PE 18:1_20:1

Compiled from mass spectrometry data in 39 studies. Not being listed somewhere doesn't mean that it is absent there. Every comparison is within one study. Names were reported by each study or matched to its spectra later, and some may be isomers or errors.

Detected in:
• liver (Mus musculus): 6 studies
• A549 cells (Homo sapiens): 2 studies
• MDA-MB-231 cells (Homo sapiens): 2 studies
• PANC-1 cells (Homo sapiens): 2 studies
• MIA PaCa-2 cells (Homo sapiens): 2 studies
• Hep3B cells (Homo sapiens): 2 studies
• brain (Mus musculus): 2 studies
• ear skin (Mus musculus): 2 studies
• basal ganglia (Mus musculus): 2 studies
• cerebellum (Mus musculus): 2 studies
• cerebral cortex (Mus musculus): 2 studies
• hippocampus (Mus musculus): 2 studies
• hypothalamus (Mus musculus): 2 studies
• medulla (Mus musculus): 2 studies
• midbrain (Mus musculus): 2 studies
• olfactory bulb (Mus musculus): 2 studies
• pons (Mus musculus): 2 studies
• thalamus (Mus musculus): 2 studies
• right ventricle (Ovis aries): 2 studies
• Abram cells (Canis lupus familiaris): 1 study
• Angus cells (Canis lupus familiaris): 1 study
• Bliley cells (Canis lupus familiaris): 1 study
• C2 cells (Canis lupus familiaris): 1 study
• CML10C2 cells (Canis lupus familiaris): 1 study
• CML6M cells (Canis lupus familiaris): 1 study
• CMT12 cells (Canis lupus familiaris): 1 study
• CMT27 cells (Canis lupus familiaris): 1 study
• CTAC cells (Canis lupus familiaris): 1 study
• Cindy-HSA cells (Canis lupus familiaris): 1 study
• D17 cells (Canis lupus familiaris): 1 study
• DH82 cells (Canis lupus familiaris): 1 study
• Den-HSA cells (Canis lupus familiaris): 1 study
• Gracie cells (Canis lupus familiaris): 1 study
• HMPOS cells (Canis lupus familiaris): 1 study
• Jones cells (Canis lupus familiaris): 1 study
• Kinsey cells (Canis lupus familiaris): 1 study
• McKinley cells (Canis lupus familiaris): 1 study
• Moresco cells (Canis lupus familiaris): 1 study
• Nike cells (Canis lupus familiaris): 1 study
• OS24 cells (Canis lupus familiaris): 1 study
• OSA8 cells (Canis lupus familiaris): 1 study
• PARKS cells (Canis lupus familiaris): 1 study
• SB cells (Canis lupus familiaris): 1 study
• STSA-1 cells (Canis lupus familiaris): 1 study
• Tyler1 cells (Canis lupus familiaris): 1 study
• Tyler2 cells (Canis lupus familiaris): 1 study
• Yamane cells (Canis lupus familiaris): 1 study
• HEK293 cells (Homo sapiens): 1 study
• K562 cells (Homo sapiens): 1 study
• iPSC-derived cardiomyocytes (Homo sapiens): 1 study
• tongue (Homo sapiens): 1 study
• subcutaneous adipose tissue (Homo sapiens): 1 study
• visceral adipose tissue (Homo sapiens): 1 study
• blood plasma (Homo sapiens): 1 study
• A549 cells (Homo sapiens with Rickettsia parkeri): 1 study
• HCT116 spheroids (Homo sapiens): 1 study
• HT-29 spheroids (Homo sapiens): 1 study
• aortic valve (Homo sapiens): 1 study
• MCF-7 cells (Homo sapiens): 1 study
• T-47D cells (Homo sapiens): 1 study
• blood (Homo sapiens): 1 study
• brain (Mesocricetus auratus): 1 study
• heart (Mus musculus): 1 study
• adrenal gland (Mus musculus): 1 study
• brown adipose tissue (Mus musculus): 1 study
• eye (Mus musculus): 1 study
• kidney (Mus musculus): 1 study
• small intestine (Mus musculus): 1 study
• testis (Mus musculus): 1 study
• bone marrow-derived macrophages (Mus musculus): 1 study
• intestinal organoids (Mus musculus): 1 study
• adipose tissue (Mus musculus): 1 study
• KPC cells (Mus musculus): 1 study
• tumor allograft (Mus musculus): 1 study
• bone marrow myeloid cells (Mus musculus): 1 study
• liver tumor (Mus musculus): 1 study
• CD8+ T cells (Mus musculus): 1 study
• white adipose tissue (Myotis lucifugus): 1 study
• optic chiasm (Xenopus laevis): 1 study
• optic tectum (Xenopus laevis): 1 study

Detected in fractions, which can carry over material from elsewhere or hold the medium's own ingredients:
• SK-MEL-28 cells, extracellular vesicles (Homo sapiens): 1 study

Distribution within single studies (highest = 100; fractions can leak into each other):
• Mus musculus: medulla 100, pons 84, thalamus 56, cerebellum 44, down to hippocampus 13
• Mus musculus: medulla 100, pons 88, cerebellum 67, thalamus 60, down to hippocampus 24

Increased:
• bone marrow-derived macrophages from male C57BL/6J mice | TLR2 ligand (48 h) vs untreated | 3.1-fold (n=4)
• bone marrow-derived macrophages from male C57BL/6J mice | TLR4 ligand (48 h) vs untreated | 1.6-fold (n=4)
• bone marrow-derived macrophages from male C57BL/6J mice | TLR7 ligand (48 h) vs untreated | 3.2-fold (n=4)
• bone marrow-derived macrophages from male C57BL/6J mice | TLR9 ligand (48 h) vs untreated | 3.6-fold (n=4); this study has 2 more such comparisons
• bone marrow-derived macrophages differentiated in culture from C57BL/6J mice | TLR2 ligand (48 h) vs untreated | 2.1-fold (n=4)
• bone marrow-derived macrophages differentiated in culture from C57BL/6J mice | TLR7 ligand (48 h) vs untreated | 2.2-fold (n=4)
• bone marrow-derived macrophages differentiated in culture from C57BL/6J mice | TLR9 ligand (48 h) vs untreated | 2.2-fold (n=4)
• bone marrow-derived macrophages from C57BL/6J mice | TLR2 ligand (48 h) vs untreated, wild type | 1.7-fold (n=4)
• bone marrow-derived macrophages from C57BL/6J mice | TLR2 ligand (48 h) vs untreated, TRIF knockout | 1.6-fold (n=4)
• bone marrow-derived macrophages from C57BL/6J mice | TLR4 ligand (48 h) vs untreated, TRIF knockout | 1.7-fold (n=3)
• bone marrow-derived macrophages from C57BL/6J mice | TLR2 ligand (48 h) vs untreated | 1.6-fold (n=4)
• bone marrow-derived macrophages from C57BL/6J mice | TLR7 ligand (48 h) vs untreated | 1.5-fold (n=4)
• bone marrow-derived macrophages from C57BL/6J mice | TLR9 ligand (48 h) vs untreated | 1.8-fold (n=4)
• bone marrow-derived macrophages from C57BL/6J mice, IFNAR knockout | interferon-gamma vs untreated, in IFNAR knockout cells | 1.9-fold (n=4)
• bone marrow-derived macrophages from C57BL/6J mice, IFNAR knockout | TLR4 ligand vs untreated, in IFNAR knockout cells | 2.1-fold (n=4)
• activated OT-I CD8+ T cells from mice expanded in culture | phosphoethanolamine (1 day) vs control medium | 3.7-fold (n=5)
• activated OT-I CD8+ T cells from mice expanded in culture | phosphoethanolamine (3 days) vs control medium | 5-fold (n=5)
• activated OT-I CD8+ T cells from mice expanded in culture | phosphoethanolamine (5 days) vs control medium | 6-fold (n=5)
• human Hep3B cells expressing wild-type PNPLA3 | oleic acid (24 h) vs basal medium, in wild-type PNPLA3 cells | 2.8-fold (n=12)
• human Hep3B cells expressing PNPLA3(I148M) | oleic acid (24 h) vs basal medium, in PNPLA3(I148M) cells | 3.5-fold (n=12)
• kidney of 8-10 week old male C57BL/6J mice | Fads2 knockout vs wild type | 1.6-fold (n=3)
• liver of 8-10 week old male C57BL/6J mice | Fads2 knockout vs wild type | 1.6-fold (n=3)
• testis of 8-10 week old male C57BL/6J mice | Fads2 knockout vs wild type | 2.3-fold (n=3)

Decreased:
• bone marrow-derived macrophages from male C57BL/6J mice | acetylated LDL preload vs untreated | 2.1-fold (n=4)
• bone marrow-derived macrophages differentiated in culture from C57BL/6J mice | TLR3 ligand (48 h) vs untreated | 1.7-fold (n=4)
• ear skin of mice at 10 weeks of age | Spade vs wild type at 10 weeks | 1.8-fold (n=3)
• human MCF-7 breast cancer cells | giredestrant (7 days) vs DMSO | 2.4-fold (n=4)
• human MCF-7 breast cancer cells | giredestrant (14 days) vs DMSO | 3.1-fold (n=4)
• human MCF-7 breast cancer cells | giredestrant (1 nM, 7 days) vs DMSO | 2-fold (n=4)
• human MCF-7 breast cancer cells | giredestrant plus palbociclib (7 days) vs DMSO | 2.2-fold (n=4)
• human MDA-MB-231 breast cancer cells | Zeb1 stable knockdown vs shCtrl control | 4.1-fold (n=9)
• human T-47D breast cancer cells | giredestrant (1 nM, 7 days) vs DMSO | 1.9-fold (n=4)
• human T-47D breast cancer cells | giredestrant plus palbociclib (7 days) vs DMSO | 2.5-fold (n=4)

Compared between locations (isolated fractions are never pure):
• Mus musculus | cerebellum vs cerebral cortex, both 16 weeks old | 2.9-fold higher (n=16)
• brain regions of 92-week-old wild-type C57BL/6N mice | cerebellum vs cerebral cortex | 1.8-fold higher (n=16)
• Homo sapiens | visceral vs subcutaneous adipose tissue, obese | 2.7-fold higher (n=6)